# Plasmodium falciparum PF3D7_1138100, Ubiquitin-related modifier 1 homolog

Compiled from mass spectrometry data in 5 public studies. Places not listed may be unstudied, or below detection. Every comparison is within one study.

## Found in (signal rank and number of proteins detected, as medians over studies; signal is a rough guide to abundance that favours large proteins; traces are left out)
- cultured cells (Plasmodium falciparum with Homo sapiens) — rank 480 of 2600 (1 study)
- asexual blood stage (Plasmodium falciparum with Homo sapiens) — rank 1600 of 5900 (1 study)
- cultured cells — rank 1600 of 3900 (2 studies, 1500 to 1700)
- stage V gametocytes — rank 1200 of 2300 (1 study)
- gametocytes — rank 3200 of 4700 (1 study)